2-Isopropylmalic acid

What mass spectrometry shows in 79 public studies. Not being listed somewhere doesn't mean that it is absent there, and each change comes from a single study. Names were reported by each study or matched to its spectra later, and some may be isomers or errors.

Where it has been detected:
  blood plasma (Homo sapiens)  6 studies
  cultured cells (Escherichia coli)  5 studies
  feces (Homo sapiens)  5 studies
  feces (Mus musculus)  4 studies
  blood serum (Homo sapiens)  3 studies
  urine (Homo sapiens)  3 studies
  blood serum (Mus musculus)  3 studies
  cecal contents (Mus musculus)  3 studies
  blood plasma (Mus musculus)  2 studies
  blood plasma (Rattus norvegicus)  2 studies
  cultured cells (Saccharomyces cerevisiae)  2 studies
  feces (microbial community with Homo sapiens)  2 studies
  cultured cells (Acinetobacter johnsonii)  1 study
  cultured cells (Acinetobacter radioresistens)  1 study
  plant tissue (Aconitum carmichaelii)  1 study
  several tissues (Allium macrostemon)  1 study
  mixed tissues (Ardisia japonica)  1 study
  plant tissue (Bassia scoparia)  1 study
  plant tissue (Begonia cucullata)  1 study
  plant tissue (Bergenia purpurascens)  1 study
  plant tissue (Bletilla striata)  1 study
  plant tissue (Camellia sinensis)  1 study
  plant tissue (Cercis glabra)  1 study
  cultured cells (Chlamydomonas reinhardtii)  1 study
  plant tissue (Coptis chinensis)  1 study
  plant tissue (Cycas revoluta)  1 study
  edible part (Daucus carota)  1 study
  plant tissue (Erythrina variegata)  1 study
  plant tissue (Euonymus alatus)  1 study
  plant tissue (Forsythia viridissima)  1 study
  edible part (Fragaria x ananassa)  1 study
  fruit (Fragaria x ananassa)  1 study
  plant tissue (Glycine max)  1 study
  infant stool (Homo sapiens)  1 study
  blood serum (Homo sapiens with Plasmodium falciparum)  1 study
  saliva (Homo sapiens)  1 study
  intestinal lumen (Homo sapiens)  1 study
  stool (Homo sapiens)  1 study
  cerebrospinal fluid (Homo sapiens)  1 study
  MIA PaCa-2 cells (Homo sapiens)  1 study
  A-498 cells (Homo sapiens)  1 study
  UMRC-2 cells (Homo sapiens)  1 study
  UMRC-6 cells (Homo sapiens)  1 study
  plant tissue (Hypericum longistylum)  1 study
  plant tissue (Ilex latifolia)  1 study
  plant tissue (Illicium henryi)  1 study
  plant tissue (Laurus nobilis)  1 study
  plant tissue (Lycium chinense)  1 study
  plant tissue (Manihot esculenta)  1 study
  cecal contents (Mesocricetus auratus)  1 study
  feces (Mus musculus with Bacteroides acidifaciens)  1 study
  feces (Mus musculus with Clostridia)  1 study
  cecal contents (Mus musculus with Citrobacter portucalensis)  1 study
  feces (Mus musculus with Anaerostipes sp.)  1 study
  feces (Mus musculus with Citrobacter portucalensis)  1 study
  urine (Mus musculus)  1 study
  urine (Mus musculus with Bacteroides thetaiotaomicron with Collinsella aerofaciens with Eubacterium rectale with Parabacteroides distasonis with Edwardsiella tarda)  1 study
  urine (Mus musculus with Bacteroides thetaiotaomicron with Collinsella aerofaciens with Eubacterium rectale with Parabacteroides distasonis with Edwardsiella tarda with Clostridium sporogenes)  1 study
  urine (Mus musculus with Bacteroides thetaiotaomicron)  1 study
  urine (Mus musculus with Clostridium sporogenes)  1 study
  blood plasma (Mus musculus with Plasmodium chabaudi)  1 study
  hippocampus (Mus musculus)  1 study
  hypothalamus (Mus musculus)  1 study
  medulla (Mus musculus)  1 study
  midbrain (Mus musculus)  1 study
  olfactory bulb (Mus musculus)  1 study
  pons (Mus musculus)  1 study
  thalamus (Mus musculus)  1 study
  basal ganglia (Mus musculus)  1 study
  cecum (Mus musculus)  1 study
  CD8+ T cells (Mus musculus)  1 study
  colon contents (Mus musculus)  1 study
  bone marrow-derived macrophages (Mus musculus)  1 study
  colon mucosa (Mus musculus)  1 study
  thymus (Mus musculus)  1 study
  heart (Mus musculus)  1 study
  liver (Mus musculus)  1 study
  edible part (Musa acuminata)  1 study
  plant tissue (Nerium oleander)  1 study
  edible part (Ocimum basilicum)  1 study
  leaf (Ocimum basilicum)  1 study
  several tissues (Osmanthus fragrans)  1 study
  plant tissue (Perilla frutescens)  1 study
  plant tissue (Persicaria chinensis)  1 study
  fruit (Phoenix dactylifera)  1 study
  plant tissue (Pinellia ternata)  1 study
  plant tissue (Pithecellobium dulce)  1 study
  plant tissue (Platycodon grandiflorus)  1 study
  fruit (Prunus armeniaca)  1 study
  edible part (Prunus persica)  1 study
  several tissues (Punica granatum)  1 study
  edible part (Pyrus communis)  1 study
  urine (Rattus norvegicus)  1 study
  plant tissue (Rhynchosia volubilis)  1 study
  plant tissue (Robinia pseudoacacia)  1 study
  plant tissue (Rosa multiflora)  1 study
  cultured cells (Salmonella enterica)  1 study
  plant tissue (Schisandra chinensis)  1 study
  plant tissue (Scutellaria barbata)  1 study
  plant tissue (Sedum alfredii)  1 study
  plant tissue (Selaginella moellendorffii)  1 study
  edible part (Solanum lycopersicum)  1 study
  fruit (Solanum lycopersicum)  1 study
  plant tissue (Solanum nigrum)  1 study
  edible part (Spinacia oleracea)  1 study
  plant tissue (Stachyurus yunnanensis)  1 study
  plant tissue (Stemona japonica)  1 study
  feces (Sus scrofa)  1 study
  feces (Sus scrofa with Escherichia coli)  1 study
  cultured cells (Synechococcus elongatus)  1 study
  grain (Triticum aestivum)  1 study
  seed (Vigna unguiculata)  1 study
  wine (Vitis vinifera)  1 study
  gut (microbial community with Mus musculus)  1 study
  cecal contents (microbial community with Mus musculus)  1 study
  feces (microbial community with Mus musculus)  1 study
  lake water column (microbial community)  1 study

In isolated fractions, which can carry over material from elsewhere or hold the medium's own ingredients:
  cultured cells, culture medium (Acinetobacter johnsonii)  1 study
  cultured cells, culture medium (Acinetobacter radioresistens)  1 study
  cultured cells, culture medium (Eggerthella lenta)  1 study
  cultured cells, culture medium (Escherichia coli)  1 study
  cardiac fibroblasts, culture medium (Homo sapiens)  1 study
  C2C12 myotubes, culture medium (Mus musculus)  1 study
  HL-1 cells, culture medium (Mus musculus)  1 study
  culture medium (Mus musculus)  1 study
  cultured cells, culture medium (Salmonella enterica)  1 study

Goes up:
  ozone vs air exposure, both on antibiotic-treated water — serum of adult male C57BL/6J mice — 2.7-fold (n=7)
  fiber-rich vs fiber-free diet, both colonized with 14SM — cecal contents of BALB/c mice colonized with a 14-member synthetic human gut microbiota — 33-fold (n=4)
  amoxicillin vs vehicle — luminal contents of the colon of C57BL/6 mice — 2.2-fold (n=5)
  ridA knockout vs wild type — Salmonella enterica serovar Typhimurium cells grown in M9 minimal medium — 3-fold (n=6)
  ridA Rid2 Rid7 triple knockout vs wild type — Salmonella enterica serovar Typhimurium cells grown in M9 minimal medium — 1.9-fold (n=6)
  ridA knockout vs wild type — Salmonella enterica cells grown in M9 minimal medium — 6.3-fold (n=6)
  ridA Rid2 Rid7 triple knockout vs wild type — Salmonella enterica cells grown in M9 minimal medium — 3.3-fold (n=6)
  ridA mutant vs wild type, both in minimal medium — spent culture medium of Salmonella enterica serovar Typhimurium LT2 — 2.4-fold (n=10)
  high-cellulose purified diet with 8% inulin vs low-fiber purified diet, both with anti-PD-1 — feces of female C57BL/6J mice bearing subcutaneous tumors — 5.8-fold (n=6)
  Altered Schaedler Flora colonization vs germ-free — feces of adult C57BL/6 mice — 2.6-fold (n=7)
  specific-pathogen-free microbiota vs germ-free — feces of adult C57BL/6 mice — 2.6-fold (n=6)
  MuRF1 shRNA vs scrambled shRNA, after 6 h stretch — culture medium of HL-1 atrial cardiomyocyte cells transduced with MuRF1 shRNA adenovirus vs culture medium of HL-1 atrial cardiomyocyte cells transduced with scrambled shRNA adenovirus — quantified only in MuRF1 KD stretch (n=6)
  germinated 24 h (30 °C, 6 h light, 110% water) vs soaked 5 h — seeds of cowpea (Vigna unguiculata) — 460000-fold (n=3)

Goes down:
  current smokers vs never smokers — blood plasma of older adults from the COPDGene cohort — 2.2-fold (n=65)
  former smokers vs never smokers — blood plasma of older adults from the COPDGene cohort — 1.8-fold (n=65)
  high-fat diet vs chow diet — cardiac puncture plasma of male C57BL/6J mice — 5.4-fold (n=8)
  high-fat diet vs chow diet — portal vein plasma of male C57BL/6J mice — 5.8-fold (n=7)
  ozone vs air exposure, both on normal drinking water — serum of adult male C57BL/6J mice — 3.6-fold (n=8)
  streptomycin treatment vs untreated — cecal contents of adult C57BL/6 mice — 2.1-fold (n=4)
  MOPS rich medium vs MOPS minimal medium, growth stages pooled — Escherichia coli BW25113 cells grown in MOPS rich medium vs Escherichia coli BW25113 cells grown in MOPS minimal medium with glucose — 7.1-fold (n=12)
  2 h methionine removal vs 0 h (methionine-supplemented) — met6 knockout Saccharomyces cerevisiae CEN.PK cells — 5.9-fold (n=3)
  4 h methionine removal vs 0 h (methionine-supplemented) — met6 knockout Saccharomyces cerevisiae CEN.PK cells — 4.9-fold (n=3)
  15 h methionine removal vs 0 h (methionine-supplemented) — met6 knockout Saccharomyces cerevisiae CEN.PK cells — 12-fold (n=3)
  2 h after SAM withdrawal vs 0 h — SAM1 SAM2 double-knockout Saccharomyces cerevisiae cells (CEN.PK) — 2.6-fold (n=3)
  4 h after SAM withdrawal vs 0 h — SAM1 SAM2 double-knockout Saccharomyces cerevisiae cells (CEN.PK) — 3.4-fold (n=3)
  6 h after SAM withdrawal vs 0 h — SAM1 SAM2 double-knockout Saccharomyces cerevisiae cells (CEN.PK) — 2.1-fold (n=3)
  15 h after SAM withdrawal vs 0 h — SAM1 SAM2 double-knockout Saccharomyces cerevisiae cells (CEN.PK) — 3.4-fold (n=3)
  day 6 vs day -1 in sham-dosed controls — feces of weaned piglets — 9-fold (n=4)
  Anaerostipes sp. mono-colonization vs germ-free — feces of adult male Swiss Webster mice — 2-fold (n=8)
  35 °C vs 25 °C germination, both 12 h light and 140% water — seeds of cowpea (Vigna unguiculata) — 1.7-fold (n=3)
  nitrogen deficiency vs nitrogen sufficient, both well watered — shoots of Arabidopsis thaliana accession Col-0 — 2.9-fold (n=6)
  nitrogen deficiency vs nitrogen sufficient, both well watered — shoots of Arabidopsis thaliana accession Bur-0 — 3.1-fold (n=7)
  combined drought and nitrogen deficiency vs well watered nitrogen sufficient — shoots of Arabidopsis thaliana accession Bur-0 — 2.8-fold (n=7)
  nitrogen deficiency vs nitrogen sufficient, both well watered — shoots of Arabidopsis thaliana accession Cvi-0 — 2.2-fold (n=7)
  combined drought and nitrogen deficiency vs well watered nitrogen sufficient — shoots of Arabidopsis thaliana accession Cvi-0 — 1.9-fold (n=8)